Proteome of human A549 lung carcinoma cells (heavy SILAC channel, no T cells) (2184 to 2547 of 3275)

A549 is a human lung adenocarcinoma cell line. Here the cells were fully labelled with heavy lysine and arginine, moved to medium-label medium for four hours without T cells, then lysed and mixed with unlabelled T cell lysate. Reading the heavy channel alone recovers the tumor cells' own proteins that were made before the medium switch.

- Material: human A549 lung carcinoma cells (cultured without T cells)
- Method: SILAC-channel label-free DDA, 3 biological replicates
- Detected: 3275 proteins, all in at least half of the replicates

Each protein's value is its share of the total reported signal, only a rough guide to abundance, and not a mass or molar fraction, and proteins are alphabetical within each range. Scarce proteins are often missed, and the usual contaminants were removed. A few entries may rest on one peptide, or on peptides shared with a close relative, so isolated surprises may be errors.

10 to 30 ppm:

| gene | name |
| --- | --- |
| ABCD3 | ATP-binding cassette sub-family D member 3 |
| ABR | Active breakpoint cluster region-related protein |
| ABRACL | Costars family protein ABRACL |
| ACAT2 | Acetyl-CoA acetyltransferase, cytosolic |
| AGA | N(4)-(beta-N-acetylglucosaminyl)-L-asparaginase |
| AIDA | Axin interactor, dorsalization-associated protein |
| AIFM2 | Ferroptosis suppressor protein 1 |
| ALDH5A1 | Succinate-semialdehyde dehydrogenase, mitochondrial |
| ANKHD1 | Ankyrin repeat and KH domain-containing protein 1 |
| AP3M1 | AP-3 complex subunit mu-1 |
| ARFGAP3 | ADP-ribosylation factor GTPase-activating protein 3 |
| ARL6IP5 | PRA1 family protein 3 |
| ATP1B3 | Sodium/potassium-transporting ATPase subunit beta-3 |
| ATP6V1E1 | V-type proton ATPase subunit E 1 |
| AUP1 | Lipid droplet-regulating VLDL assembly factor AUP1 |
| BLMH | Bleomycin hydrolase |
| BPNT1 | 3'(2'),5'-bisphosphate nucleotidase 1 |
| BRIX1 | Ribosome biogenesis protein BRX1 homolog |
| BROX | BRO1 domain-containing protein BROX |
| C12orf57 | Protein C10 |
| CD109 | CD109 antigen |
| CD2BP2 | CD2 antigen cytoplasmic tail-binding protein 2 |
| CD68 | Macrosialin |
| CDC42BPA | Serine/threonine-protein kinase MRCK alpha |
| CDKN2AIP | CDKN2A-interacting protein |
| CDKN2AIPNL | CDKN2AIP N-terminal-like protein |
| CHCHD2/CHCHD2P9 | Coiled-coil-helix-coiled-coil-helix domain-containing protein 2 |
| CIAO1 | Probable cytosolic iron-sulfur protein assembly protein CIAO1 |
| CIAO2B | Cytosolic iron-sulfur assembly component 2B |
| CKMT1A | Creatine kinase U-type, mitochondrial |
| CMC2 | COX assembly mitochondrial protein 2 homolog |
| CMC4 | Cx9C motif-containing protein 4 |
| CNOT10 | CCR4-NOT transcription complex subunit 10 |
| COPG2 | Coatomer subunit gamma-2 |
| COPS7A | COP9 signalosome complex subunit 7a |
| CPT2 | Carnitine O-palmitoyltransferase 2, mitochondrial |
| CREG1 | Protein CREG1 |
| CSTF3 | Cleavage stimulation factor subunit 3 |
| CTBP2 | C-terminal-binding protein 2 |
| CUL1 | Cullin-1 |
| DCTD | Deoxycytidylate deaminase |
| DDAH2 | Putative hydrolase DDAH2 |
| DDB2 | DNA damage-binding protein 2 |
| DIAPH1 | Protein diaphanous homolog 1 |
| DNAAF5 | Dynein axonemal assembly factor 5 |
| DNTTIP2 | Deoxynucleotidyltransferase terminal-interacting protein 2 |
| DRAP1 | Dr1-associated corepressor |
| DTNBP1 | Dysbindin |
| DYNLT3 | Dynein light chain Tctex-type 3 |
| ECI2 | Enoyl-CoA delta isomerase 2 |
| EFL1 | Elongation factor-like GTPase 1 |
| EIF4EBP2 | Eukaryotic translation initiation factor 4E-binding protein 2 |
| ERBIN | Erbin |
| EXOC5 | Exocyst complex component 5 |
| EXOSC3 | Exosome complex component RRP40 |
| EXOSC6 | Exosome complex component MTR3 |
| EXOSC9 | Exosome complex component RRP45 |
| FAM114A2 | Protein FAM114A2 |
| FAM3C | Protein FAM3C |
| FAM98B | Protein FAM98B |
| FIS1 | Mitochondrial fission 1 protein |
| FLYWCH2 | FLYWCH family member 2 |
| FTL | Ferritin light chain |
| FXN | Frataxin, mitochondrial |
| GALNS | N-acetylgalactosamine-6-sulfatase |
| GALNT10 | Polypeptide N-acetylgalactosaminyltransferase 10 |
| GBA1 | Lysosomal acid glucosylceramidase |
| GDAP1 | Ganglioside-induced differentiation-associated protein 1 |
| GLA | Alpha-galactosidase A |
| GMFB | Glia maturation factor beta |
| GMPR2 | GMP reductase 2 |
| GNAI3 | Guanine nucleotide-binding protein G(i) subunit alpha-3 |
| GNL3L | Guanine nucleotide-binding protein-like 3-like protein |
| GPX2 | Glutathione peroxidase 2 |
| GSDME | Gasdermin-E |
| GTF2F1 | General transcription factor IIF subunit 1 |
| GTF2F2 | General transcription factor IIF subunit 2 |
| GTF3C3 | General transcription factor 3C polypeptide 3 |
| HDDC2 | 5'-deoxynucleotidase HDDC2 |
| HDHD3 | Haloacid dehalogenase-like hydrolase domain-containing protein 3 |
| HEBP2 | Heme-binding protein 2 |
| HLA-H | Putative HLA class I histocompatibility antigen, alpha chain H |
| HRAS | GTPase HRas |
| ILKAP | Integrin-linked kinase-associated serine/threonine phosphatase 2C |
| ISCA2 | Iron-sulfur cluster assembly 2 homolog, mitochondrial |
| KIFBP | KIF-binding protein |
| L3HYPDH | Trans-3-hydroxy-L-proline dehydratase |
| LARP4 | La-related protein 4 |
| LAS1L | Ribosomal biogenesis protein LAS1L |
| LGMN | Legumain |
| LIG3 | DNA ligase 3 |
| LLPH | Protein LLP homolog |
| LSM5 | U6 snRNA-associated Sm-like protein LSm5 |
| LUC7L | Putative RNA-binding protein Luc7-like 1 |
| MARCHF5 | E3 ubiquitin-protein ligase MARCHF5 |
| MBD3 | Methyl-CpG-binding domain protein 3 |
| MEAK7 | MTOR-associated protein MEAK7 |
| MGST2 | Microsomal glutathione S-transferase 2 |
| MIEN1 | Migration and invasion enhancer 1 |
| MMUT | Methylmalonyl-CoA mutase, mitochondrial |
| MOV10 | Helicase MOV-10 |
| MPDU1 | Mannose-P-dolichol utilization defect 1 protein |
| MRM1 | rRNA methyltransferase 1, mitochondrial |
| MRPL13 | Large ribosomal subunit protein uL13m |
| MRPL38 | Large ribosomal subunit protein mL38 |
| MRPL41 | Large ribosomal subunit protein mL41 |
| MRPL44 | Large ribosomal subunit protein mL44 |
| MRPL45 | Large ribosomal subunit protein mL45 |
| MRPS18A | Large ribosomal subunit protein mL66 |
| MRPS35 | Small ribosomal subunit protein mS35 |
| MTA2 | Metastasis-associated protein MTA2 |
| MTHFD2 | Bifunctional methylenetetrahydrofolate dehydrogenase/cyclohydrolase, mitochondrial |
| NCBP2 | Nuclear cap-binding protein subunit 2 |
| NCOR2 | Nuclear receptor corepressor 2 |
| NDRG1 | Protein NDRG1 |
| NDUFA2 | NADH dehydrogenase [ubiquinone] 1 alpha subcomplex subunit 2 |
| NDUFB5 | NADH dehydrogenase [ubiquinone] 1 beta subcomplex subunit 5, mitochondrial |
| NDUFB6 | NADH dehydrogenase [ubiquinone] 1 beta subcomplex subunit 6 |
| NDUFC2/NDUFC2-KCTD14 | NADH dehydrogenase [ubiquinone] 1 subunit C2 |
| NFS1 | Cysteine desulfurase |
| NGDN | Neuroguidin |
| NIF3L1 | NIF3-like protein 1 |
| NKRF | NF-kappa-B-repressing factor |
| NME3 | Nucleoside diphosphate kinase 3 |
| NOL11 | Nucleolar protein 11 |
| NOL3 | Nucleolar protein 3 |
| NPLOC4 | Nuclear protein localization protein 4 homolog |
| NQO2 | Ribosyldihydronicotinamide dehydrogenase [quinone] |
| NRP1 | Neuropilin-1 |
| NT5C3A | Cytosolic 5'-nucleotidase 3A |
| NT5E | 5'-nucleotidase |
| NUBP1 | Cytosolic Fe-S cluster assembly factor NUBP1 |
| NUDT19 | Acyl-coenzyme A diphosphatase NUDT19 |
| NUP188 | Nucleoporin NUP188 |
| NUP37 | Nucleoporin Nup37 |
| NUP54 | Nucleoporin p54 |
| PAM16 | Mitochondrial import inner membrane translocase subunit TIM16 |
| PCBP3 | Poly(rC)-binding protein 3 |
| PCCA | Propionyl-CoA carboxylase alpha chain, mitochondrial |
| PCYT1A | Choline-phosphate cytidylyltransferase A |
| PDE3A | cGMP-inhibited 3',5'-cyclic phosphodiesterase 3A |
| PEF1 | Peflin |
| PEX14 | Peroxisomal membrane protein PEX14 |
| PFDN4 | Prefoldin subunit 4 |
| PGP | Glycerol-3-phosphate phosphatase |
| PI4K2A | Phosphatidylinositol 4-kinase type 2-alpha |
| PIGS | GPI-anchor transamidase component PIGS |
| PITPNA | Phosphatidylinositol transfer protein alpha isoform |
| PODXL | Podocalyxin |
| POLE3 | DNA polymerase epsilon subunit 3 |
| POLR1D | DNA-directed RNA polymerases I and III subunit RPAC2 |
| PON3 | Serum paraoxonase/lactonase 3 |
| PPFIA1 | Liprin-alpha-1 |
| PPIE | Peptidyl-prolyl cis-trans isomerase E |
| PPP1CC | Serine/threonine-protein phosphatase PP1-gamma catalytic subunit |
| PPP1R10 | Serine/threonine-protein phosphatase 1 regulatory subunit 10 |
| PPP2R5D | Serine/threonine-protein phosphatase 2A 56 kDa regulatory subunit delta isoform |
| PREB | Guanine nucleotide-exchange factor SEC12 |
| PREP | Prolyl endopeptidase |
| PRKRA | Interferon-inducible double-stranded RNA-dependent protein kinase activator A |
| PRXL2A | Peroxiredoxin-like 2A |
| PTGR2 | Prostaglandin reductase 2 |
| PTPN12 | Tyrosine-protein phosphatase non-receptor type 12 |
| RAB13 | Ras-related protein Rab-13 |
| RAB34 | Ras-related protein Rab-34 |
| RAP1GDS1 | Rap1 GTPase-GDP dissociation stimulator 1 |
| RAVER1 | Ribonucleoprotein PTB-binding 1 |
| RBM12 | RNA-binding protein 12 |
| RBM19 | Probable RNA-binding protein 19 |
| RBM27 | RNA-binding protein 27 |
| RBM42 | RNA-binding protein 42 |
| RBMS2 | RNA-binding motif, single-stranded-interacting protein 2 |
| RBPMS | RNA-binding protein with multiple splicing |
| RELA | Transcription factor p65 |
| RFC4 | Replication factor C subunit 4 |
| RGPD3 | RanBP2-like and GRIP domain-containing protein 3 |
| RPAP3 | RNA polymerase II-associated protein 3 |
| RPE | Ribulose-phosphate 3-epimerase |
| RPL7L1 | Ribosomal protein uL30-like |
| RPP30 | Ribonuclease P protein subunit p30 |
| RRP1B | Ribosomal RNA processing protein 1 homolog B |
| RTN4RL2 | Reticulon-4 receptor-like 2 |
| SARS1 | Serine--tRNA ligase, cytoplasmic |
| SDF2L1 | Stromal cell-derived factor 2-like protein 1 |
| SEPTIN8 | Septin-8 |
| SFT2D2 | Vesicle transport protein SFT2B |
| SLC38A10 | Solute carrier family 38 member 10 |
| SLC4A1AP | Kanadaptin |
| SLIT1 | Slit homolog 1 protein |
| SMARCE1 | SWI/SNF-related matrix-associated actin-dependent regulator of chromatin subfamily E member 1 |
| SNAP29 | Synaptosomal-associated protein 29 |
| SNAPIN | SNARE-associated protein Snapin |
| SPART | Spartin |
| STAM | Signal transducing adapter molecule 1 |
| STX12 | Syntaxin-12 |
| STXBP3 | Syntaxin-binding protein 3 |
| SYMPK | Symplekin |
| TACC1 | Transforming acidic coiled-coil-containing protein 1 |
| TBCD | Tubulin-specific chaperone D |
| TCIRG1 | V-type proton ATPase 116 kDa subunit a 3 |
| TEX264 | Testis-expressed protein 264 |
| TFIP11 | Tuftelin-interacting protein 11 |
| THEM6 | Protein THEM6 |
| TIMM8B | Mitochondrial import inner membrane translocase subunit Tim8 B |
| TIMMDC1 | Complex I assembly factor TIMMDC1, mitochondrial |
| TMCO1 | Calcium load-activated calcium channel |
| TMEM70 | Transmembrane protein 70, mitochondrial |
| TRIAP1 | TP53-regulated inhibitor of apoptosis 1 |
| TRIOBP | TRIO and F-actin-binding protein |
| TRIR | Telomerase RNA component interacting RNase |
| TRMT1L | tRNA (guanine(27)-N(2))-dimethyltransferase |
| TSNAX | Translin-associated protein X |
| UBA3 | NEDD8-activating enzyme E1 catalytic subunit |
| UBA6 | Ubiquitin-like modifier-activating enzyme 6 |
| UBE2K | Ubiquitin-conjugating enzyme E2 K |
| UBFD1 | Ubiquitin domain-containing protein UBFD1 |
| UBQLN4 | Ubiquilin-4 |
| UTP15 | U3 small nucleolar RNA-associated protein 15 homolog |
| VPS28 | Vacuolar protein sorting-associated protein 28 homolog |
| VPS37A | Vacuolar protein sorting-associated protein 37A |
| VPS4A | Vacuolar protein sorting-associated protein 4A |
| VTI1B | Vesicle transport through interaction with t-SNAREs homolog 1B |
| WDR74 | WD repeat-containing protein 74 |
| XPO5 | Exportin-5 |
| XPO7 | Exportin-7 |
| YME1L1 | ATP-dependent zinc metalloprotease YME1L1 |
| ZNF579 | Zinc finger protein 579 |
| ZNF638 | Zinc finger protein 638 |
| ZNRD2 | Protein ZNRD2 |
| ZRANB2 | Zinc finger Ran-binding domain-containing protein 2 |

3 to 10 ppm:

| gene name | protein name |
| --- | --- |
| ACSL1 | Long-chain-fatty-acid--CoA ligase 1 |
| ACY1 | Aminoacylase-1 |
| AKAP8 | A-kinase anchor protein 8 |
| AKR7A2 | Aflatoxin B1 aldehyde reductase member 2 |
| ALDH16A1 | Aldehyde dehydrogenase family 16 member A1 |
| ALDH6A1 | Methylmalonate-semialdehyde/malonate-semialdehyde dehydrogenase [acylating], mitochondrial |
| ANKEF1 | Ankyrin repeat and EF-hand domain-containing protein 1 |
| ARMC1 | Armadillo repeat-containing protein 1 |
| ARSB | Arylsulfatase B |
| ASMTL | Probable bifunctional dTTP/UTP pyrophosphatase/methyltransferase protein |
| ATP13A1 | Endoplasmic reticulum transmembrane helix translocase |
| ATRX | Transcriptional regulator ATRX |
| AXL | Tyrosine-protein kinase receptor UFO |
| B3GAT3 | Galactosylgalactosylxylosylprotein 3-beta-glucuronosyltransferase 3 |
| BACC1 | BPTF-associated chromatin complex component 1 |
| C8orf33 | UPF0488 protein C8orf33 |
| CAB39 | Calcium-binding protein 39 |
| CAP2 | Adenylyl cyclase-associated protein 2 |
| CARM1 | Histone-arginine methyltransferase CARM1 |
| CCDC22 | Coiled-coil domain-containing protein 22 |
| CDC27 | Cell division cycle protein 27 homolog |
| CDK9 | Cyclin-dependent kinase 9 |
| CELF1 | CUGBP Elav-like family member 1 |
| CHLSN | Protein cholesin |
| CNPY3 | Protein canopy homolog 3 |
| COA7 | Cytochrome c oxidase assembly factor 7 |
| COIL | Coilin |
| COPS8 | COP9 signalosome complex subunit 8 |
| COX7A2L | Cytochrome c oxidase subunit 7A2-like, mitochondrial |
| CPSF1 | Cleavage and polyadenylation specificity factor subunit 1 |
| CRKL | Crk-like protein |
| CTNNA2 | Catenin alpha-2 |
| CUL3 | Cullin-3 |
| CUTC | Copper homeostasis protein cutC homolog |
| CWF19L1 | CWF19-like protein 1 |
| CYB5R1 | NADH-cytochrome b5 reductase 1 |
| CYP4F11 | Cytochrome P450 4F11 |
| DMAP1 | DNA methyltransferase 1-associated protein 1 |
| DR1 | Protein Dr1 |
| DTD1 | D-aminoacyl-tRNA deacylase 1 |
| ESF1 | ESF1 homolog |
| ETFDH | Electron transfer flavoprotein-ubiquinone oxidoreductase, mitochondrial |
| FADD | FAS-associated death domain protein |
| FERMT2 | Fermitin family homolog 2 |
| FKBP7 | Peptidyl-prolyl cis-trans isomerase FKBP7 |
| GALM | Galactose mutarotase |
| GAPVD1 | GTPase-activating protein and VPS9 domain-containing protein 1 |
| GEMIN5 | Gem-associated protein 5 |
| GNA13 | Guanine nucleotide-binding protein subunit alpha-13 |
| GOLGA1 | Golgin subfamily A member 1 |
| GOLGA7 | Golgin subfamily A member 7 |
| GPKOW | G-patch domain and KOW motifs-containing protein |
| HDDC3 | Guanosine-3',5'-bis(diphosphate) 3'-pyrophosphohydrolase MESH1 |
| HIGD2A | HIG1 domain family member 2A, mitochondrial |
| HSD17B8 | (3R)-3-hydroxyacyl-CoA dehydrogenase |
| ILVBL | 2-hydroxyacyl-CoA lyase 2 |
| LDAH | Lipid droplet-associated hydrolase |
| LSM1 | U6 snRNA-associated Sm-like protein LSm1 |
| LSM2 | U6 snRNA-associated Sm-like protein LSm2 |
| MANBAL | Protein MANBAL |
| MAP1LC3B2/MAP1LC3B/MAP1LC3A | Microtubule-associated protein 1 light chain 3 beta 2 |
| MAP2K4 | Dual specificity mitogen-activated protein kinase kinase 4 |
| MECP2 | Methyl-CpG-binding protein 2 |
| MGLL | Monoglyceride lipase |
| MOGS | Mannosyl-oligosaccharide glucosidase |
| MRPL16 | Large ribosomal subunit protein uL16m |
| MRPL19 | Large ribosomal subunit protein bL19m |
| MRPL23 | Large ribosomal subunit protein uL23m |
| MRPL48 | Large ribosomal subunit protein mL48 |
| MRPS16 | Small ribosomal subunit protein bS16m |
| MYEF2 | Myelin expression factor 2 |
| NCOA5 | Nuclear receptor coactivator 5 |
| NFKBIB | NF-kappa-B inhibitor beta |
| NUDT9 | ADP-ribose pyrophosphatase, mitochondrial |
| NUP58 | Nucleoporin p58/p45 |
| OGT | UDP-N-acetylglucosamine--peptide N-acetylglucosaminyltransferase 110 kDa subunit |
| PGM2 | Phosphopentomutase |
| PIH1D1 | PIH1 domain-containing protein 1 |
| PIP4K2C | Phosphatidylinositol 5-phosphate 4-kinase type-2 gamma |
| PMVK | Phosphomevalonate kinase |
| POLR2H | DNA-directed RNA polymerases I, II, and III subunit RPABC3 |
| PPCS | Phosphopantothenate--cysteine ligase |
| PPIL3 | Peptidyl-prolyl cis-trans isomerase-like 3 |
| PPM1A | Protein phosphatase 1A |
| PPP2CA | Serine/threonine-protein phosphatase 2A catalytic subunit alpha isoform |
| PRCP | Lysosomal Pro-X carboxypeptidase |
| PRKCI | Protein kinase C iota type |
| PRPSAP2 | Phosphoribosyl pyrophosphate synthase-associated protein 2 |
| PTGES2 | Prostaglandin E synthase 2 |
| PUS7 | Pseudouridylate synthase 7 homolog |
| QKI | KH domain-containing RNA-binding protein QKI |
| RAB23 | Ras-related protein Rab-23 |
| RAB6D | Ras-related protein Rab-6D |
| RBM47 | RNA-binding protein 47 |
| RDH13 | Retinol dehydrogenase 13 |
| RGS10 | Regulator of G-protein signaling 10 |
| RING1 | E3 ubiquitin-protein ligase RING1 |
| RNF13 | E3 ubiquitin-protein ligase RNF13 |
| RPF2 | Ribosome production factor 2 homolog |
| RRAS2 | Ras-related protein R-Ras2 |
| SCCPDH | Saccharopine dehydrogenase-like oxidoreductase |
| SCRN2 | Secernin-2 |
| SEC24A | Protein transport protein Sec24A |
| SELENBP1 | Methanethiol oxidase |
| SIAE | Sialate O-acetylesterase |
| SLC16A3 | Monocarboxylate transporter 4 |
| SLC30A7 | Zinc transporter 7 |
| SOAT1 | Sterol O-acyltransferase 1 |
| SPAG7 | Sperm-associated antigen 7 |
| STAMBP | STAM-binding protein |
| SUPV3L1 | ATP-dependent RNA helicase SUPV3L1, mitochondrial |
| TAP2 | Antigen peptide transporter 2 |
| TBL1XR1 | F-box-like/WD repeat-containing protein TBL1XR1 |
| TESC | Calcineurin B homologous protein 3 |
| TFB2M | Dimethyladenosine transferase 2, mitochondrial |
| THOC2 | THO complex subunit 2 |
| THOC5 | THO complex subunit 5 |
| THUMPD3 | tRNA (guanine(6)-N(2))-methyltransferase THUMP3 |
| TIGAR | Fructose-2,6-bisphosphatase TIGAR |
| TLN2 | Talin-2 |
| TM4SF1 | Transmembrane 4 L6 family member 1 |
| TMEM256 | Transmembrane protein 256 |
| TRAPPC3 | Trafficking protein particle complex subunit 3 |
| TRIP12 | E3 ubiquitin-protein ligase TRIP12 |
| TWIST2/TWIST1 | Twist-related protein 2 |
| UBXN7 | UBX domain-containing protein 7 |
| VARS2 | Valine--tRNA ligase, mitochondrial |
| VKORC1 | Vitamin K epoxide reductase complex subunit 1 |
| VPS25 | Vacuolar protein-sorting-associated protein 25 |
| WASHC3 | WASH complex subunit 3 |
| WDR5 | WD repeat-containing protein 5 |
| WTAP | Pre-mRNA-splicing regulator WTAP |
| ZFPL1 | Zinc finger protein-like 1 |
| ZNF185 | Zinc finger protein 185 |